== LOC106585643 Beta-2-glycoprotein 1 in Salmo salar ==

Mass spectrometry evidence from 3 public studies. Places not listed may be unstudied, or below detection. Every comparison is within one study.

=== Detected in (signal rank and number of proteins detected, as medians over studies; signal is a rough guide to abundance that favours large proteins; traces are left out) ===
- blood serum [no. 42 of 440 (1 study)]
- blood plasma [no. 63 of 370 (1 study)]
- pituitary gland [no. 1000 of 9400 (1 study)]
- telencephalon [no. 2700 of 9700 (1 study)]
- medulla oblongata [no. 2800 of 9100 (1 study)]
- optic tectum [no. 3100 of 9400 (1 study)]
- cerebellum [no. 3800 of 9300 (1 study)]